**Nitrososphaera viennensis ths5, Archaeal thermosome [A0A060HJE7]**

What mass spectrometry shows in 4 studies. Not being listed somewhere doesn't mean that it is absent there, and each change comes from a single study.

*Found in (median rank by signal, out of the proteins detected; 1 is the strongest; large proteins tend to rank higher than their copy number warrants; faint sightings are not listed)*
cultured cells | rank 6 of 1100 (2 studies, 4 to 7)

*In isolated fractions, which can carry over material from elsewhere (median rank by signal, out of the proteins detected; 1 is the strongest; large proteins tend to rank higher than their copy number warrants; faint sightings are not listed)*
cultured cells, acid-extracted chromatin proteins | rank 18 of 97 (1 study)
cultured cells, membranes | rank 110 of 530 (1 study)